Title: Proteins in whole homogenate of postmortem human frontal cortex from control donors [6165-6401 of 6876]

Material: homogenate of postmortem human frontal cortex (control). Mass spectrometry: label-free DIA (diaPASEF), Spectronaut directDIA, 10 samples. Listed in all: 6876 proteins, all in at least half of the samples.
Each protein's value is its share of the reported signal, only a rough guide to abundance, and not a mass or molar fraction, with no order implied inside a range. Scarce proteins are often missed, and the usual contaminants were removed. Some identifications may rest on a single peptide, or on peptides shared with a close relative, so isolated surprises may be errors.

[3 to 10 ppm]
AATK (Serine/threonine-protein kinase LMTK1); ABCA13 (ATP-binding cassette sub-family A member 13); AHCTF1 (Protein ELYS); AMIGO1 (Amphoterin-induced protein 1); AP4S1 (AP-4 complex subunit sigma-1); ARFRP1 (ADP-ribosylation factor-related protein 1); ARHGAP22 (Rho GTPase-activating protein 22); ATRN (Attractin); B4GALNT1 (Beta-1,4 N-acetylgalactosaminyltransferase 1); CAPRIN2 (Caprin-2); CCDC149 (Coiled-coil domain-containing protein 149); CHD2 (Chromodomain-helicase-DNA-binding protein 2); CLCN4 (H(+)/Cl(-) exchange transporter 4); CLCN6 (H(+)/Cl(-) exchange transporter 6); COG1 (Conserved oligomeric Golgi complex subunit 1); CRLF3 (Cytokine receptor-like factor 3); CTCF (Transcriptional repressor CTCF); DHRS7B (Dehydrogenase/reductase SDR family member 7B); DNAJB12 (DnaJ homolog subfamily B member 12); EDC3 (Enhancer of mRNA-decapping protein 3); EXOSC8 (Exosome complex component RRP43); FBXL17 (F-box/LRR-repeat protein 17).
FBXW5 (F-box/WD repeat-containing protein 5); FITM2 (Acyl-coenzyme A diphosphatase FITM2); FOXO3 (Forkhead box protein O3); GABRA2 (Gamma-aminobutyric acid receptor subunit alpha-2); HEATR6 (HEAT repeat-containing protein 6); HIRIP3 (HIRA-interacting protein 3); IFI16 (Gamma-interferon-inducible protein 16); IFITM1 (Interferon-induced transmembrane protein 1); INO80C (INO80 complex subunit C); INTS11 (Integrator complex subunit 11); ITGB5 (Integrin beta-5); JCAD (Junctional cadherin 5-associated protein); LAMA4 (Laminin subunit alpha-4); LIMS2 (LIM and senescent cell antigen-like-containing domain protein 2); LIN37 (Protein lin-37 homolog); LIPT1 (Lipoyl amidotransferase LIPT1, mitochondrial); LRFN1 (Leucine-rich repeat and fibronectin type III domain-containing protein 1); LRRC4C (Leucine-rich repeat-containing protein 4C); LRWD1 (Leucine-rich repeat and WD repeat-containing protein 1); LZTR1 (Leucine-zipper-like transcriptional regulator 1); MACROH2A2 (Core histone macro-H2A.2); MARCHF5 (E3 ubiquitin-protein ligase MARCHF5).
METTL13 (eEF1A lysine and N-terminal methyltransferase); MT-ND3 (NADH-ubiquinone oxidoreductase chain 3); NABP1/NABP2 (SOSS complex subunit B2); NDUFA11 (NADH dehydrogenase [ubiquinone] 1 alpha subcomplex subunit 11); NFAT5 (Nuclear factor of activated T-cells 5); NTN1 (Netrin-1); OLIG2 (Oligodendrocyte transcription factor 2); PARD3B (Partitioning defective 3 homolog B); PDS5A (Sister chromatid cohesion protein PDS5 homolog A); PDZD8 (PDZ domain-containing protein 8); PHKG2 (Phosphorylase b kinase gamma catalytic chain, liver/testis isoform); POGZ (Pogo transposable element with ZNF domain); PPP4R4 (Serine/threonine-protein phosphatase 4 regulatory subunit 4); PPP6R1 (Serine/threonine-protein phosphatase 6 regulatory subunit 1); PREB (Guanine nucleotide-exchange factor SEC12); PRKAB2 (5'-AMP-activated protein kinase subunit beta-2); PRKG2 (cGMP-dependent protein kinase 2); RAB30 (Ras-related protein Rab-30); RASSF5 (Ras association domain-containing protein 5); RERE (Arginine-glutamic acid dipeptide repeats protein); RETSAT (All-trans-retinol 13,14-reductase); RIC8B (Chaperone Ric-8B).
RING1 (E3 ubiquitin-protein ligase RING1); RTKN (Rhotekin); SASH1 (SAM and SH3 domain-containing protein 1); SCAMP2 (Secretory carrier-associated membrane protein 2); SEMA6B (Semaphorin-6B); SERPINF2 (Alpha-2-antiplasmin); SLC22A17 (Solute carrier family 22 member 17); SLC7A10 (Asc-type amino acid transporter 1); TBCEL (Tubulin-specific chaperone cofactor E-like protein); THAP4 (Peroxynitrite isomerase THAP4); TOMM40 (Mitochondrial import receptor subunit TOM40 homolog); TOX3 (TOX high mobility group box family member 3); TSPAN2 (Tetraspanin-2); TUFT1 (Tuftelin); TYW5 (tRNA wybutosine-synthesizing protein 5); USP48 (Ubiquitin carboxyl-terminal hydrolase 48); VWF (von Willebrand factor); YTHDF1 (YTH domain-containing family protein 1); ZBTB47/ZNF652 (Zinc finger and BTB domain-containing protein 47); ZC3H14 (Zinc finger CCCH domain-containing protein 14); ZCCHC24 (Zinc finger CCHC domain-containing protein 24).

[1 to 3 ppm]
AAR2 (Protein AAR2 homolog); ABCA5 (Cholesterol transporter ABCA5); ADARB1 (Double-stranded RNA-specific editase 1); ADGRL2 (Adhesion G protein-coupled receptor L2); ADPGK (ADP-dependent glucokinase); ANXA8/ANXA8L1 (Annexin A8); AP5Z1 (AP-5 complex subunit zeta-1); APOOL (MICOS complex subunit MIC27); ARHGAP45 (Rho GTPase-activating protein 45); ARHGEF26 (Rho guanine nucleotide exchange factor 26); ARMCX2 (Armadillo repeat-containing X-linked protein 2); ATRNL1 (Attractin-like protein 1); AUP1 (Lipid droplet-regulating VLDL assembly factor AUP1); C1orf43 (Protein C1orf43); C8orf33 (UPF0488 protein C8orf33); CAMK1G (Calcium/calmodulin-dependent protein kinase type 1G); CBLL1 (E3 ubiquitin-protein ligase Hakai); CCDC136 (Coiled-coil domain-containing protein 136); CCDC92B (Coiled-coil domain-containing 92B); CCM2 (Cerebral cavernous malformations 2 protein); CCN3 (CCN family member 3); CCNK (Cyclin-K); CD74 (HLA class II histocompatibility antigen gamma chain); CEP112 (Centrosomal protein of 112 kDa); CHERP (Calcium homeostasis endoplasmic reticulum protein); CLDN10 (Claudin-10); CNNM2 (Metal transporter CNNM2); CNNM3 (Metal transporter CNNM3).
CNOT10 (CCR4-NOT transcription complex subunit 10); COLEC12 (Collectin-12); COX20 (Cytochrome c oxidase assembly protein COX20, mitochondrial); CPSF3 (Cleavage and polyadenylation specificity factor subunit 3); CTSS (Cathepsin S); CYP4X1 (Cytochrome P450 4X1); DOCK2 (Dedicator of cytokinesis protein 2); DOCK8 (Dedicator of cytokinesis protein 8); EFCAB2 (Dynein regulatory complex protein 8); EHHADH (Peroxisomal bifunctional enzyme); EIF4ENIF1 (Eukaryotic translation initiation factor 4E transporter); EMC3 (ER membrane protein complex subunit 3); ERBB4 (Receptor tyrosine-protein kinase erbB-4); ETNPPL (Ethanolamine-phosphate phospho-lyase); FAIM (Fas apoptotic inhibitory molecule 1); FAM13A (Protein FAM13A); FEM1B (Protein fem-1 homolog B); FLCN (Folliculin); FNDC3A (Fibronectin type-III domain-containing protein 3A); FYB1 (FYN-binding protein 1); GABRB1 (Gamma-aminobutyric acid receptor subunit beta-1); GALNT17 (Polypeptide N-acetylgalactosaminyltransferase 17); GGA2 (ADP-ribosylation factor-binding protein GGA2); GIGYF1 (GRB10-interacting GYF protein 1); GOLGA4 (Golgin subfamily A member 4); GOLGA5 (Golgin subfamily A member 5); GSTA2 (Glutathione S-transferase A2); HAGHL (Hydroxyacylglutathione hydrolase-like protein).
HAT1 (Histone acetyltransferase type B catalytic subunit); HDAC5 (Histone deacetylase 5); HERC2 (E3 ubiquitin-protein ligase HERC2); HLA-DRA (HLA class II histocompatibility antigen, DR alpha chain); HM13 (Signal peptide peptidase); HVCN1 (Voltage-gated hydrogen channel 1); IGKV2-40/IGKV2D-40 (Immunoglobulin kappa variable 2-40); IGLC7 (Immunoglobulin lambda constant 7); INPP5D (Phosphatidylinositol 3,4,5-trisphosphate 5-phosphatase 1); KCNA4 (Potassium voltage-gated channel subfamily A member 4); KCNC1 (Voltage-gated potassium channel KCNC1); KCTD9 (BTB/POZ domain-containing protein KCTD9); KIF3C (Kinesin-like protein KIF3C); KIT (Mast/stem cell growth factor receptor Kit); KPNA5 (Importin subunit alpha-6); LMTK3 (Serine/threonine-protein kinase LMTK3); LONP2 (Lon protease homolog 2, peroxisomal); LRCH1 (Leucine-rich repeat and calponin homology domain-containing protein 1); MAP3K7 (Mitogen-activated protein kinase kinase kinase 7); MAP4K5 (Mitogen-activated protein kinase kinase kinase kinase 5); MBD1 (Methyl-CpG-binding domain protein 1); MFN1 (Mitofusin-1); MMTAG2 (Multiple myeloma tumor-associated protein 2); MT-ND2 (NADH-ubiquinone oxidoreductase chain 2); MT2A (Metallothionein-2); MUC5AC (Mucin-5AC); MYO1F (Unconventional myosin-If); N4BP1 (NEDD4-binding protein 1).
NBN (Nibrin); NCOA1 (Nuclear receptor coactivator 1); NELFA (Negative elongation factor A); NOA1 (Nitric oxide-associated protein 1); NOCT (Nocturnin); NR2C2AP (Nuclear receptor 2C2-associated protein); NUDT8 (Mitochondrial coenzyme A diphosphatase NUDT8); NXPH3 (Neurexophilin-3); OSBPL3 (Oxysterol-binding protein-related protein 3); PAG1 (Phosphoprotein associated with glycosphingolipid-enriched microdomains 1); PEAK1 (Inactive tyrosine-protein kinase PEAK1); PFKFB3 (6-phosphofructo-2-kinase/fructose-2,6-bisphosphatase 3); PLA2G4C (Cytosolic phospholipase A2 gamma); PLCB2 (1-phosphatidylinositol 4,5-bisphosphate phosphodiesterase beta-2); PLEKHA7 (Pleckstrin homology domain-containing family A member 7); PNMA6F (Paraneoplastic antigen Ma6F); PNPLA7 (Patatin-like phospholipase domain-containing protein 7); PODXL2 (Podocalyxin-like protein 2); POLR1C (DNA-directed RNA polymerases I and III subunit RPAC1); POLR2L (DNA-directed RNA polymerases I, II, and III subunit RPABC5); POM121 (Nuclear envelope pore membrane protein POM 121); PPP4R3A (Serine/threonine-protein phosphatase 4 regulatory subunit 3A); PPTC7 (Protein phosphatase PTC7 homolog); PRKN (E3 ubiquitin-protein ligase parkin); PSMG3 (Proteasome assembly chaperone 3); PTPRU (Receptor-type tyrosine-protein phosphatase U); PYCR1 (Pyrroline-5-carboxylate reductase 1, mitochondrial); RAD21 (Double-strand-break repair protein rad21 homolog).
RNF11 (RING finger protein 11); RRP1B (Ribosomal RNA processing protein 1 homolog B); SARDH (Sarcosine dehydrogenase, mitochondrial); SDK2 (Protein sidekick-2); SEC11C (Signal peptidase complex catalytic subunit SEC11C); SEMA4F (Semaphorin-4F); SGPL1 (Sphingosine-1-phosphate lyase 1); SGSM2 (Small G protein signaling modulator 2); SLC35A4 (SLC35A4 upstream open reading frame protein); SLC41A3 (Solute carrier family 41 member 3); SLC43A2 (Large neutral amino acids transporter small subunit 4); SMARCD3 (SWI/SNF-related matrix-associated actin-dependent regulator of chromatin subfamily D member 3); SNX16 (Sorting nexin-16); SPCS1 (Signal peptidase complex subunit 1); SPG7 (Mitochondrial inner membrane m-AAA protease component paraplegin); STAG1 (Cohesin subunit SA-1); STAT6 (Signal transducer and activator of transcription 6); STX4 (Syntaxin-4); SURF6 (Surfeit locus protein 6); SYT9 (Synaptotagmin-9); TAB1 (TGF-beta-activated kinase 1 and MAP3K7-binding protein 1); TACC2 (Transforming acidic coiled-coil-containing protein 2); TBC1D20 (TBC1 domain family member 20); THOC7 (THO complex subunit 7); TMEM126A (Transmembrane protein 126A); TMEM50B (Transmembrane protein 50B); TNRC6B (Trinucleotide repeat-containing gene 6B protein); TRIM4 (E3 ubiquitin-protein ligase TRIM4).
UBR7 (Putative E3 ubiquitin-protein ligase UBR7); UEVLD (Ubiquitin-conjugating enzyme E2 variant 3); UFSP2 (Ufm1-specific protease 2); USE1 (Vesicle transport protein USE1); VSTM2A (V-set and transmembrane domain-containing protein 2A); VWA1 (von Willebrand factor A domain-containing protein 1); WDR12 (Ribosome biogenesis protein WDR12); WNK3 (Serine/threonine-protein kinase WNK3); YIPF5 (Protein YIPF5); ZC3H7B (Zinc finger CCCH domain-containing protein 7B).